**PA14_42090 Putative acyl-CoA thiolase, Pseudomonas aeruginosa [A0A0H2Z8I8]**

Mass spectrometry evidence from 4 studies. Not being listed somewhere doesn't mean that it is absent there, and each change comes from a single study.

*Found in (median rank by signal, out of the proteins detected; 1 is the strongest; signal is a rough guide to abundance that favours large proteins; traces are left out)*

- pellicle biofilm — #970 of 1800 (1 study)
- cultured cells — #1700 of 2600 (4 studies, 1400 to 1900)

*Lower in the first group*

- Pseudomonas aeruginosa PA14 cells grown in metal-replete chemically defined medium; 10 µM calprotectin vs untreated: 2.2× (n=5)